Vitis vinifera Anthocyanidin reductase ((2S)-flavan-3-ol-forming) (ANR)

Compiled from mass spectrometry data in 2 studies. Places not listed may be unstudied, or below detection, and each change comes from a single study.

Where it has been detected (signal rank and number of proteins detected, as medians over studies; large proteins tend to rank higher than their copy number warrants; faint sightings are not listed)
• young leaf (Vitis vinifera with Grapevine red blotch virus) | rank 590 of 2400 (1 study)
• leaf (Vitis vinifera with Grapevine red blotch virus) | rank 780 of 3000 (1 study)
• leaf petiole (Vitis vinifera with Grapevine red blotch virus) | rank 940 of 4000 (1 study)
• young leaf | rank 790 of 2400 (1 study)
• leaf | rank 1700 of 2900 (1 study)
• leaf petiole | rank 2400 of 3900 (1 study)

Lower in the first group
• veraison vs pre-veraison — berry mesocarp of Niagara Rosada grapevine — 41× (n=3)